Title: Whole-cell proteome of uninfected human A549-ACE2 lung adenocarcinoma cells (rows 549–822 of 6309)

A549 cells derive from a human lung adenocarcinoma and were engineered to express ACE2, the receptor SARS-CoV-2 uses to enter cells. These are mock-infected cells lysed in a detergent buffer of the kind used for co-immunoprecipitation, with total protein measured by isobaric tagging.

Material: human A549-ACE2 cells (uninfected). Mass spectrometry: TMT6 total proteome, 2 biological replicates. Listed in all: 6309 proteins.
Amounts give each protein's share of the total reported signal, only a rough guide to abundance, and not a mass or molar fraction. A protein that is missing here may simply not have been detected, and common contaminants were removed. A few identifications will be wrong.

rank	symbol	protein id	name	share (%)
549	NUP107	P57740	Nuclear pore complex protein Nup107	0.042
550	PPP5C	H0YDU8	Serine/threonine-protein phosphatase	0.042
551	CUL3	Q13618	Cullin-3	0.041
552	SAE1	Q9UBE0	SUMO-activating enzyme subunit 1	0.041
553	PAICS	E9PBS1	AIR carboxylase	0.041
554	CCDC6	Q16204	Coiled-coil domain-containing protein 6	0.041
555	MYDGF	Q969H8	Myeloid-derived growth factor	0.041
556	CLIC1	O00299	Chloride intracellular channel protein 1	0.041
557	PRPF3	O43395	U4/U6 small nuclear ribonucleoprotein Prp3	0.041
558	ACO2	A2A274	Aconitate hydratase, mitochondrial	0.041
559	WARS1	P23381	Tryptophan--tRNA ligase, cytoplasmic	0.041
560	ERC1	Q8IUD2	ELKS/Rab6-interacting/CAST family member 1	0.041
561	RPL12	P30050	Large ribosomal subunit protein uL11	0.041
562	ALYREF	E9PB61	THO complex subunit 4	0.041
563	S100A4	P26447	Protein S100-A4	0.041
564	BIRC6	Q9NR09	Dual E2 ubiquitin-conjugating enzyme/E3 ubiquitin-protein ligase BIRC6	0.041
565	ZC3HAV1	C9J6P4	Zinc finger CCCH-type antiviral protein 1	0.041
566	SRP68	Q9UHB9	Signal recognition particle subunit SRP68	0.041
567	MYO1C	O00159	Unconventional myosin-Ic	0.04
568	HMOX2	P30519	Heme oxygenase 2	0.04
569	PRPF6	O94906	Pre-mRNA-processing factor 6	0.04
570	SHMT2	P34897	Serine hydroxymethyltransferase, mitochondrial	0.04
571	UPF1	Q92900	Regulator of nonsense transcripts 1	0.04
572	NUP133	Q8WUM0	Nuclear pore complex protein Nup133	0.04
573	KIF11	P52732	Kinesin-like protein KIF11	0.04
574	MARS1	P56192	Methionine--tRNA ligase, cytoplasmic	0.04
575	HGS	A0A7I2V2D8	Hepatocyte growth factor-regulated tyrosine kinase substrate	0.04
576	CDC73	Q6P1J9	Parafibromin	0.04
577	CNP	P09543	2',3'-cyclic-nucleotide 3'-phosphodiesterase	0.04
578	HNRNPH1	G8JLB6	Heterogeneous nuclear ribonucleoprotein H	0.04
579	HSPE1	P61604	10 kDa heat shock protein, mitochondrial	0.04
580	SDHB	A0A087WXX8	Iron-sulfur subunit of complex II	0.04
581	CBR1	P16152	Carbonyl reductase [NADPH] 1	0.04
582	PFAS	O15067	Phosphoribosylformylglycinamidine synthase	0.04
583	YWHAG	P61981	14-3-3 protein gamma	0.04
584	CSTF3	Q12996	Cleavage stimulation factor subunit 3	0.04
585	ADNP	A0A669KBJ7	Activity-dependent neuroprotector homeobox protein	0.04
586	IQGAP2	Q13576	Ras GTPase-activating-like protein IQGAP2	0.04
587	ROCK1	Q13464	Rho-associated protein kinase 1	0.04
588	ALCAM	Q13740	CD166 antigen	0.04
589	PSMD11	O00231	26S proteasome non-ATPase regulatory subunit 11	0.04
590	TARDBP	Q13148	TAR DNA-binding protein 43	0.04
591	PNN	Q9H307	Pinin	0.04
592	EDC4	Q6P2E9	Enhancer of mRNA-decapping protein 4	0.04
593	COPG1	Q9Y678	Coatomer subunit gamma-1	0.04
594	EDF1	O60869	Endothelial differentiation-related factor 1	0.04
595	PDS5A	Q29RF7	Sister chromatid cohesion protein PDS5 homolog A	0.039
596	AK3	Q9UIJ7	GTP:AMP phosphotransferase AK3, mitochondrial	0.039
597	CUL1	A0A590UJ21	Cullin-1	0.039
598	BSG	P35613	Basigin	0.039
599	GOLGA3	Q08378	Golgin subfamily A member 3	0.039
600	SRP14	H0YLW0	Signal recognition particle 14 kDa protein	0.039
601	HK1	P19367	Hexokinase-1	0.039
602	PPP1R12A	O14974	Protein phosphatase 1 regulatory subunit 12A	0.039
603	HEXA	H3BP20	Beta-hexosaminidase	0.039
604	SYMPK	Q92797	Symplekin	0.039
605	UTP20	O75691	Small subunit processome component 20 homolog	0.039
606	DYNC1I2	Q13409	Cytoplasmic dynein 1 intermediate chain 2	0.039
607	HSD17B12	Q53GQ0	Very-long-chain 3-oxoacyl-CoA reductase	0.039
608	PARP4	Q9UKK3	Protein mono-ADP-ribosyltransferase PARP4	0.039
609	HOOK3	Q86VS8	Protein Hook homolog 3	0.039
610	EIF3H	B3KS98	Eukaryotic translation initiation factor 3 subunit H	0.039
611	TRMT6	Q9UJA5	tRNA (adenine(58)-N(1))-methyltransferase non-catalytic subunit TRM6	0.039
612	SWAP70	Q9UH65	Switch-associated protein 70	0.039
613	HSP90AB1	P08238	Heat shock protein HSP 90-beta	0.039
614	CLASP1	Q7Z460	CLIP-associating protein 1	0.039
615	SON	P18583	Protein SON	0.039
616	RRP12	Q5JTH9	RRP12-like protein	0.038
617	CLINT1	Q14677	Clathrin interactor 1	0.038
618	RPS4X	P62701	Small ribosomal subunit protein eS4, X isoform	0.038
619	NCAPG	H0Y9Z8	Condensin complex subunit 3	0.038
620	ATP2B1	P20020	Plasma membrane calcium-transporting ATPase 1	0.038
621	MTDH	H0YBJ8	Protein LYRIC	0.038
622	RPL18	J3QQ67	60S ribosomal protein L18	0.038
623	NUP214	A0A494C1F2	Nuclear pore complex protein Nup214	0.038
624	PSMA1	P25786	Proteasome subunit alpha type-1	0.038
625	ACTR3	P61158	Actin-related protein 3	0.038
626	FPGT	O14772	Fucose-1-phosphate guanylyltransferase	0.038
627	NCOR2	C9J0Q5	Nuclear receptor corepressor 2	0.038
628	HNRNPA3	A0A7I2V2R3	Heterogeneous nuclear ribonucleoprotein A3	0.038
629	MTHFD1L	B7ZM99	Formyltetrahydrofolate synthetase	0.038
630	RCC2	Q9P258	Protein RCC2	0.038
631	ZFR	Q96KR1	Zinc finger RNA-binding protein	0.038
632	ZMPSTE24	O75844	CAAX prenyl protease 1 homolog	0.038
633	ME1	P48163	NADP-dependent malic enzyme	0.038
634	HNRNPD	Q14103	Heterogeneous nuclear ribonucleoprotein D0	0.038
635	SUPT6H	Q7KZ85	Transcription elongation factor SPT6	0.038
636	MLEC	Q14165	Malectin	0.038
637	CNDP2	Q96KP4	Cytosolic non-specific dipeptidase	0.038
638	PSPC1	Q8WXF1	Paraspeckle component 1	0.038
639	DOCK5	Q9H7D0	Dedicator of cytokinesis protein 5	0.038
640	GBF1	A0A669KB10	Golgi-specific brefeldin A-resistance guanine nucleotide exchange factor 1	0.038
641	CHMP2B	Q9UQN3	Charged multivesicular body protein 2b	0.038
642	SNRPD2	K7EJB5	Small nuclear ribonucleoprotein Sm D2	0.037
643	TOMM40	O96008	Mitochondrial import receptor subunit TOM40 homolog	0.037
644	RPN2	P04844	Dolichyl-diphosphooligosaccharide--protein glycosyltransferase subunit 2	0.037
645	LETM1	O95202	Mitochondrial proton/calcium exchanger protein	0.037
646	KIF4A	O95239	Chromosome-associated kinesin KIF4A	0.037
647	RPS13	P62277	Small ribosomal subunit protein uS15	0.037
648	PDHA1	P08559	Pyruvate dehydrogenase E1 component subunit alpha, somatic form, mitochondrial	0.037
649	PSMD13	Q9UNM6	26S proteasome non-ATPase regulatory subunit 13	0.037
650	ABCE1	H0Y990	ATP-binding cassette sub-family E member 1	0.037
651	OPA1	O60313	Dynamin-like GTPase OPA1, mitochondrial	0.037
652	PLOD2	O00469	Procollagen-lysine,2-oxoglutarate 5-dioxygenase 2	0.037
653	MAGOH	P61326	Protein mago nashi homolog	0.037
654	HSPA4L	O95757	Heat shock 70 kDa protein 4L	0.037
655	LRRFIP1	Q32MZ4	Leucine-rich repeat flightless-interacting protein 1	0.037
656	RPL8	P62917	Large ribosomal subunit protein uL2	0.037
657	PABPC4	A0A7I2V4L7	Polyadenylate-binding protein 4	0.037
658	BOD1L1	Q8NFC6	Biorientation of chromosomes in cell division protein 1-like 1	0.037
659	DEK	D6RDA2	Protein DEK	0.037
660	ECH1	Q13011	Delta(3,5)-Delta(2,4)-dienoyl-CoA isomerase, mitochondrial	0.037
661	DTYMK	P23919	Thymidylate kinase	0.037
662	POLD1	M0R2B7	DNA polymerase	0.037
663	IGF2BP1	Q9NZI8	Insulin-like growth factor 2 mRNA-binding protein 1	0.037
664	HECTD1	A0A087X2H1	HECT-type E3 ubiquitin transferase	0.037
665	HEXIM1	O94992	Protein HEXIM1	0.037
666	PC	P11498	Pyruvate carboxylase, mitochondrial	0.037
667	SUB1	P53999	Activated RNA polymerase II transcriptional coactivator p15	0.036
668	OLA1	J3KQ32	Obg-like ATPase 1	0.036
669	CD2AP	Q9Y5K6	CD2-associated protein	0.036
670	AP3B1	O00203	AP-3 complex subunit beta-1	0.036
671	PSMD8	P48556	26S proteasome non-ATPase regulatory subunit 8	0.036
672	USP5	P45974	Ubiquitin carboxyl-terminal hydrolase 5	0.036
673	HSPA2	P54652	Heat shock-related 70 kDa protein 2	0.036
674	CNTN1	Q12860	Contactin-1	0.036
675	CALU	O43852	Calumenin	0.036
676	SMCHD1	A6NHR9	Structural maintenance of chromosomes flexible hinge domain-containing protein 1	0.036
677	EML4	B5MBZ0	Echinoderm microtubule-associated protein-like 4	0.036
678	USP39	B9A018	U4/U6.U5 tri-snRNP-associated protein 2	0.036
679	RBM28	Q9NW13	RNA-binding protein 28	0.036
680	PLXNB2	O15031	Plexin-B2	0.036
681	SEC31A	D6REX3	Protein transport protein Sec31A	0.036
682	SQOR	Q9Y6N5	Sulfide:quinone oxidoreductase, mitochondrial	0.036
683	PARK7	Q99497	Parkinson disease protein 7	0.036
684	SNX6	A0A0A0MRI2	Sorting nexin	0.036
685	INF2	Q27J81	Inverted formin-2	0.036
686	FTSJ3	Q8IY81	pre-rRNA 2'-O-ribose RNA methyltransferase FTSJ3	0.036
687	SF3A3	Q12874	Splicing factor 3A subunit 3	0.036
688	DPYSL2	A0A1C7CYX9	Dihydropyrimidinase-related protein 2	0.036
689	CPT1A	P50416	Carnitine O-palmitoyltransferase 1, liver isoform	0.036
690	FUBP3	Q96I24	Far upstream element-binding protein 3	0.036
691	NUP205	Q92621	Nuclear pore complex protein Nup205	0.036
692	PCYOX1	Q9UHG3	Prenylcysteine oxidase 1	0.036
693	KPNA2	A0A7I2V351	Importin subunit alpha-1	0.036
694	SART1	O43290	U4/U6.U5 tri-snRNP-associated protein 1	0.036
695	RPL23A	A8MUS3	60S ribosomal protein L23a	0.036
696	ESYT1	Q9BSJ8	Extended synaptotagmin-1	0.035
697	SRSF5	Q13243	Serine/arginine-rich splicing factor 5	0.035
698	MRPS9	P82933	Small ribosomal subunit protein uS9m	0.035
699	STOM	P27105	Stomatin	0.035
700	GIGYF2	Q6Y7W6	GRB10-interacting GYF protein 2	0.035
701	DDX24	Q9GZR7	ATP-dependent RNA helicase DDX24	0.035
702	DNM1L	O00429	Dynamin-1-like protein	0.035
703	GPD2	P43304	Glycerol-3-phosphate dehydrogenase, mitochondrial	0.035
704	RPS19	P39019	Small ribosomal subunit protein eS19	0.035
705	RPL24	C9JNW5	60S ribosomal protein L24	0.035
706	PSME2	A0A087X1Z3	Proteasome activator complex subunit 2	0.035
707	HKDC1	Q2TB90	Hexokinase HKDC1	0.035
708	TP53BP1	Q12888	TP53-binding protein 1	0.035
709	ATL3	F5H6I7	Atlastin-3	0.035
710	SPCS2	A0A087WUC6	Microsomal signal peptidase 25 kDa subunit	0.035
711	SGPL1	O95470	Sphingosine-1-phosphate lyase 1	0.035
712	IPO7	O95373	Importin-7	0.035
713	DNAJC8	O75937	DnaJ homolog subfamily C member 8	0.035
714	PDCD11	A0A3B3IUD7	Programmed cell death 11, isoform CRA_a	0.035
715	CAVIN1	Q6NZI2	Caveolae-associated protein 1	0.035
716	H1-10	Q92522	Histone H1.10	0.035
717	ELAVL1	Q15717	ELAV-like protein 1	0.035
718	EBNA1BP2	H7C2Q8	EBNA1 binding protein 2, isoform CRA_d	0.035
719	ANXA3	P12429	Annexin A3	0.035
720	SNRPA1	P09661	U2 small nuclear ribonucleoprotein A'	0.035
721	ITGA3	P26006	Integrin alpha-3	0.035
722	RRP1B	Q14684	Ribosomal RNA processing protein 1 homolog B	0.035
723	NOP58	Q9Y2X3	Nucleolar protein 58	0.035
724	TRIM16	O95361	Tripartite motif-containing protein 16	0.035
725	NDUFV1	G3V0I5	NADH dehydrogenase [ubiquinone] flavoprotein 1, mitochondrial	0.034
726	NSDHL	Q15738	Sterol-4-alpha-carboxylate 3-dehydrogenase, decarboxylating	0.034
727	EIF2A	Q9BY44	Eukaryotic translation initiation factor 2A	0.034
728	EIF3D	O15371	Eukaryotic translation initiation factor 3 subunit D	0.034
729	IK	Q13123	Protein Red	0.034
730	PSME3	P61289	Proteasome activator complex subunit 3	0.034
731	MAPRE1	Q15691	Microtubule-associated protein RP/EB family member 1	0.034
732	ATP6V1C1	E7EV59	V-type proton ATPase subunit C	0.034
733	RPS24	A0A2R8Y849	40S ribosomal protein S24	0.034
734	TXNDC5	Q8NBS9	Thioredoxin domain-containing protein 5	0.034
735	ADH5	P11766	Alcohol dehydrogenase class-3	0.034
736	CEMIP2	Q9UHN6	Cell surface hyaluronidase CEMIP2	0.034
737	BAIAP2L1	Q9UHR4	BAR/IMD domain-containing adapter protein 2-like 1	0.034
738	RPL9	P32969	Large ribosomal subunit protein uL6	0.034
739	NEMF	O60524	Ribosome quality control complex subunit NEMF	0.034
740	IDH2	P48735	Isocitrate dehydrogenase [NADP], mitochondrial	0.034
741	CTR9	Q6PD62	RNA polymerase-associated protein CTR9 homolog	0.034
742	SEPTIN2	B5MCX3	Septin-2	0.034
743	SYNE2	Q8WXH0	Nesprin-2	0.034
744	CAPN2	P17655	Calpain-2 catalytic subunit	0.034
745	ANXA7	P20073	Annexin A7	0.034
746	POLA1	A6NMQ1	DNA polymerase	0.034
747	ZC3H18	E7ERS3	Zinc finger CCCH domain-containing protein 18	0.034
748	ACADVL	P49748	Very long-chain specific acyl-CoA dehydrogenase, mitochondrial	0.034
749	PSMA7	O14818	Proteasome subunit alpha type-7	0.034
750	HMGB3	O15347	High mobility group protein B3	0.033
751	TPP2	P29144	Tripeptidyl-peptidase 2	0.033
752	RSL1D1	O76021	Ribosomal L1 domain-containing protein 1	0.033
753	CUL4B	A0A669KAX4	Cullin-4B	0.033
754	GOLGA5	Q8TBA6	Golgin subfamily A member 5	0.033
755	CUX1	P39880	Homeobox protein cut-like 1	0.033
756	RPL36A	J3KQN4	60S ribosomal protein L36a	0.033
757	NUP155	O75694	Nuclear pore complex protein Nup155	0.033
758	FKBP10	Q96AY3	Peptidyl-prolyl cis-trans isomerase FKBP10	0.033
759	CD44	H0Y2P0	CD44 antigen	0.033
760	SRSF1	J3KTL2	Serine/arginine-rich splicing factor 1	0.033
761	NMT1	A0A7I2V539	Glycylpeptide N-tetradecanoyltransferase 1	0.033
762	VBP1	P61758	Prefoldin subunit 3	0.033
763	BUB3	J3QT28	Mitotic checkpoint protein BUB3	0.033
764	GRPEL1	Q9HAV7	GrpE protein homolog 1, mitochondrial	0.033
765	EIF4H	Q15056	Eukaryotic translation initiation factor 4H	0.033
766	OGDH	Q02218	2-oxoglutarate dehydrogenase complex component E1	0.033
767	RPL11	P62913	Large ribosomal subunit protein uL5	0.033
768	CSRP1	P21291	Cysteine and glycine-rich protein 1	0.033
769	IPO5	O00410	Importin-5	0.033
770	CDC42BPB	Q9Y5S2	Serine/threonine-protein kinase MRCK beta	0.033
771	MRPS22	G5E9W7	28S ribosomal protein S22, mitochondrial	0.033
772	SLC25A24	Q6NUK1	Mitochondrial adenyl nucleotide antiporter SLC25A24	0.033
773	HSDL2	Q6YN16	Hydroxysteroid dehydrogenase-like protein 2	0.033
774	NUCB1	Q02818	Nucleobindin-1	0.033
775	PNP	P00491	Purine nucleoside phosphorylase	0.033
776	RBM10	P98175	RNA-binding protein 10	0.033
777	API5	Q9BZZ5	Apoptosis inhibitor 5	0.033
778	BTF3	P20290	Transcription factor BTF3	0.033
779	RPAP3	Q9H6T3	RNA polymerase II-associated protein 3	0.033
780	USP15	Q9Y4E8	Ubiquitin carboxyl-terminal hydrolase 15	0.033
781	CPD	O75976	Carboxypeptidase D	0.032
782	PSIP1	O75475	PC4 and SFRS1-interacting protein	0.032
783	GFPT1	Q06210	Glutamine--fructose-6-phosphate aminotransferase [isomerizing] 1	0.032
784	PARN	A0A494C0W0	Poly(A)-specific ribonuclease PARN	0.032
785	SMS	P52788	Spermine synthase	0.032
786	FLOT1	A2ABJ5	Flotillin	0.032
787	NKRF	O15226	NF-kappa-B-repressing factor	0.032
788	EIF1AX	P47813	Eukaryotic translation initiation factor 1A, X-chromosomal	0.032
789	SCD	O00767	Stearoyl-CoA desaturase	0.032
790	MDN1	Q9NU22	Midasin	0.032
791	WNK1	F5GWT4	Non-specific serine/threonine protein kinase	0.032
792	ATP6V1A	P38606	V-type proton ATPase catalytic subunit A	0.032
793	NAMPT	P43490	Nicotinamide phosphoribosyltransferase	0.032
794	DNAJC2	Q99543	DnaJ homolog subfamily C member 2	0.032
795	BLVRB	P30043	Flavin reductase (NADPH)	0.032
796	RPL30	P62888	Large ribosomal subunit protein eL30	0.032
797	EIF3M	Q7L2H7	Eukaryotic translation initiation factor 3 subunit M	0.032
798	FKBP9	O95302	Peptidyl-prolyl cis-trans isomerase FKBP9	0.032
799	NOP14	P78316	Nucleolar protein 14	0.032
800	XPO7	E7ESC6	Exportin-7	0.032
801	SERPINB6	A0A024QZX5	Serpin B6	0.032
802	ARHGAP1	Q07960	Rho GTPase-activating protein 1	0.032
803	GOLGA2	A0A6Q8KRG2	Golgin subfamily A member 2	0.032
804	SCP2	P22307	Sterol carrier protein 2	0.032
805	ZC3H15	Q8WU90	Zinc finger CCCH domain-containing protein 15	0.032
806	SET	Q01105	Protein SET	0.032
807	ACAA2	A0A0B4J2A4	3-ketoacyl-CoA thiolase, mitochondrial	0.032
808	FEN1	P39748	Flap endonuclease 1	0.032
809	HLTF	A0A0C4DGA6	Helicase-like transcription factor	0.032
810	ANP32A	P39687	Acidic leucine-rich nuclear phosphoprotein 32 family member A	0.031
811	ABCC4	O15439	ATP-binding cassette sub-family C member 4	0.031
812	HARS1	A0A6Q8PHA5	Histidine--tRNA ligase, cytoplasmic	0.031
813	MRPL45	A0A087X2D5	39S ribosomal protein L45, mitochondrial	0.031
814	XPNPEP1	Q9NQW7	Xaa-Pro aminopeptidase 1	0.031
815	NUP88	Q99567	Nuclear pore complex protein Nup88	0.031
816	RNF20	Q5VTR2	E3 ubiquitin-protein ligase BRE1A	0.031
817	ASCC3	Q8N3C0	Activating signal cointegrator 1 complex subunit 3	0.031
818	DARS2	Q6PI48	Aspartate--tRNA ligase, mitochondrial	0.031
819	RNPEP	Q9H4A4	Aminopeptidase B	0.031
820	RO60	P10155	RNA-binding protein RO60	0.031
821	DDX27	Q96GQ7	Probable ATP-dependent RNA helicase DDX27	0.031
822	AHCTF1	Q8WYP5	Protein ELYS	0.031